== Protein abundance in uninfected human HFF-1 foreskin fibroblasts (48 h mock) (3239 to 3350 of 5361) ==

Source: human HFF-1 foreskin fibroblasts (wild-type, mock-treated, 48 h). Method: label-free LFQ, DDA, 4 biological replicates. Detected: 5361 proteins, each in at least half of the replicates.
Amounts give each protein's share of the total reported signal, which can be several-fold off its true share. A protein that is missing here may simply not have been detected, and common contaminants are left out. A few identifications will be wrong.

rank	gene name	description	share (ppm)	detected in
3239	SEPTIN3	Neuronal-specific septin-3	17	2/4
3240	CUL7	Cullin-7	17	4/4
3241	NAA35	N-alpha-acetyltransferase 35, NatC auxiliary subunit	17	4/4
3242	HYPK	Huntingtin-interacting protein K	17	4/4
3243	INTS13	Integrator complex subunit 13	17	4/4
3244	ATL2	Atlastin-2	17	4/4
3245	VPS33A	Vacuolar protein sorting-associated protein 33A	17	4/4
3246	GCDH	Glutaryl-CoA dehydrogenase, mitochondrial	17	4/4
3247	PRNP	Major prion protein	17	4/4
3248	CDS2	Phosphatidate cytidylyltransferase 2	17	4/4
3249	DNASE1L1	Deoxyribonuclease-1-like 1	17	3/4
3250	CTSK	Cathepsin K	17	4/4
3251	GADD45GIP1	Large ribosomal subunit protein mL64	17	4/4
3252	RNF2	E3 ubiquitin-protein ligase RING2	17	4/4
3253	AARSD1	Alanyl-tRNA editing protein Aarsd1	17	3/4
3254	CRNKL1	Crooked neck-like protein 1	17	4/4
3255	YTHDC1	YTH domain-containing protein 1	17	4/4
3256	MT-CO1	Cytochrome c oxidase subunit 1	17	3/4
3257	ATG7	Ubiquitin-like modifier-activating enzyme ATG7	17	4/4
3258	COG7	Conserved oligomeric Golgi complex subunit 7	17	4/4
3259	UBE3A	Ubiquitin-protein ligase E3A	17	4/4
3260	CCDC134	Coiled-coil domain-containing protein 134	17	4/4
3261	SIL1	Nucleotide exchange factor SIL1	17	4/4
3262	TSC2	Tuberin	17	4/4
3263	GTF3C1	General transcription factor 3C polypeptide 1	17	4/4
3264	B4GALT4	Beta-1,4-galactosyltransferase 4	17	4/4
3265	DBR1	Lariat debranching enzyme	17	4/4
3266	GK/GK3	Glycerol kinase	17	4/4
3267	PEX11B	Peroxisomal membrane protein 11B	17	4/4
3268	NDUFA3	NADH dehydrogenase [ubiquinone] 1 alpha subcomplex subunit 3	17	4/4
3269	MRPL48	Large ribosomal subunit protein mL48	17	4/4
3270	GRWD1	Glutamate-rich WD repeat-containing protein 1	17	3/4
3271	MED23	Mediator of RNA polymerase II transcription subunit 23	17	4/4
3272	RAB3D	Ras-related protein Rab-3D	17	3/4
3273	ANKRD28	Serine/threonine-protein phosphatase 6 regulatory ankyrin repeat subunit A	17	4/4
3274	HTRA2	Serine protease HTRA2, mitochondrial	17	4/4
3275	SLC39A7	Zinc transporter SLC39A7	17	4/4
3276	NAB2	NGFI-A-binding protein 2	17	4/4
3277	ACSS2	Acetyl-coenzyme A synthetase, cytoplasmic	17	4/4
3278	PPM1B	Protein phosphatase 1B	17	4/4
3279	SMAP1	Stromal membrane-associated protein 1	17	4/4
3280	NOB1	RNA-binding protein NOB1	17	4/4
3281	MIEN1	Migration and invasion enhancer 1	17	4/4
3282	EIF4E2	Eukaryotic translation initiation factor 4E type 2	17	4/4
3283	FAM234A	Protein FAM234A	17	4/4
3284	RNF214	RING finger protein 214	17	4/4
3285	MDC1	Mediator of DNA damage checkpoint protein 1	17	4/4
3286	PCCB	Propionyl-CoA carboxylase beta chain, mitochondrial	17	4/4
3287	NUMBL	Numb-like protein	17	4/4
3288	MFAP1	Microfibrillar-associated protein 1	17	4/4
3289	MPI	Mannose-6-phosphate isomerase	17	4/4
3290	TUBGCP3	Gamma-tubulin complex component 3	17	4/4
3291	XRCC1	DNA repair protein XRCC1	17	4/4
3292	SCD5	Stearoyl-CoA desaturase 5	17	4/4
3293	EXOSC3	Exosome complex component RRP40	17	4/4
3294	NID1	Nidogen-1	17	4/4
3295	WDR75	WD repeat-containing protein 75	17	4/4
3296	LZIC	Protein LZIC	17	4/4
3297	CHMP6	Charged multivesicular body protein 6	17	4/4
3298	SNTB1	Beta-1-syntrophin	17	4/4
3299	PMVK	Phosphomevalonate kinase	17	4/4
3300	CDC42EP4	Cdc42 effector protein 4	17	4/4
3301	IFIT3	Interferon-induced protein with tetratricopeptide repeats 3	17	4/4
3302	MAP3K20	Mitogen-activated protein kinase kinase kinase 20	17	4/4
3303	HAGH	Hydroxyacylglutathione hydrolase, mitochondrial	17	4/4
3304	INA	Alpha-internexin	17	4/4
3305	SEMA7A	Semaphorin-7A	17	4/4
3306	NAV1	Neuron navigator 1	17	4/4
3307	DDX20	Probable ATP-dependent RNA helicase DDX20	17	4/4
3308	CCDC88A	Girdin	17	4/4
3309	CD99L2	CD99 antigen-like protein 2	17	4/4
3310	KDSR	3-ketodihydrosphingosine reductase	17	4/4
3311	IKBKG	NF-kappa-B essential modulator	16	4/4
3312	RCL1	RNA 3'-terminal phosphate cyclase-like protein	16	4/4
3313	REPS1	RalBP1-associated Eps domain-containing protein 1	16	4/4
3314	DUSP3	Dual specificity protein phosphatase 3	16	4/4
3315	CARD19	Caspase recruitment domain-containing protein 19	16	4/4
3316	EML1	Echinoderm microtubule-associated protein-like 1	16	4/4
3317	VRK1	Serine/threonine-protein kinase VRK1	16	4/4
3318	SLC4A7	Sodium bicarbonate cotransporter 3	16	4/4
3319	RRP8	Ribosomal RNA-processing protein 8	16	4/4
3320	CHST14	Carbohydrate sulfotransferase 14	16	4/4
3321	POGLUT2	Protein O-glucosyltransferase 2	16	4/4
3322	POLR2J3/POLR2J2/POLR2J	DNA-directed RNA polymerase II subunit RPB11-b2	16	4/4
3323	STK39	STE20/SPS1-related proline-alanine-rich protein kinase	16	4/4
3324	LMAN2L	VIP36-like protein	16	4/4
3325	USP48	Ubiquitin carboxyl-terminal hydrolase 48	16	4/4
3326	INTS7	Integrator complex subunit 7	16	4/4
3327	UTP6	U3 small nucleolar RNA-associated protein 6 homolog	16	4/4
3328	SIPA1	Signal-induced proliferation-associated protein 1	16	4/4
3329	TTC9C	Tetratricopeptide repeat protein 9C	16	3/4
3330	PALS2	Protein PALS2	16	4/4
3331	NECAP2	Adaptin ear-binding coat-associated protein 2	16	4/4
3332	DCAF13	DDB1- and CUL4-associated factor 13	16	4/4
3333	MRTFB	Myocardin-related transcription factor B	16	4/4
3334	BCKDHA	2-oxoisovalerate dehydrogenase subunit alpha, mitochondrial	16	4/4
3335	CCDC71L	Coiled-coil domain-containing protein 71L	16	4/4
3336	KANSL1	KAT8 regulatory NSL complex subunit 1	16	4/4
3337	MTMR6	Phosphatidylinositol-3,5-bisphosphate 3-phosphatase MTMR6	16	4/4
3338	ENY2	Transcription and mRNA export factor ENY2	16	4/4
3339	MMAB	Corrinoid adenosyltransferase MMAB	16	4/4
3340	IRAK4	Interleukin-1 receptor-associated kinase 4	16	4/4
3341	DCK	Deoxycytidine kinase	16	4/4
3342	RBPJ	Recombining binding protein suppressor of hairless	16	4/4
3343	QRICH1	Transcriptional regulator QRICH1	16	4/4
3344	KDM3B	Lysine-specific demethylase 3B	16	4/4
3345	EXOSC8	Exosome complex component RRP43	16	4/4
3346	INTS6	Integrator complex subunit 6	16	4/4
3347	PAK4	Serine/threonine-protein kinase PAK 4	16	4/4
3348	DNAAF5	Dynein axonemal assembly factor 5	16	4/4
3349	CNOT2	CCR4-NOT transcription complex subunit 2	16	4/4
3350	RTL8C/RTL8A	Retrotransposon Gag-like protein 8C	16	3/4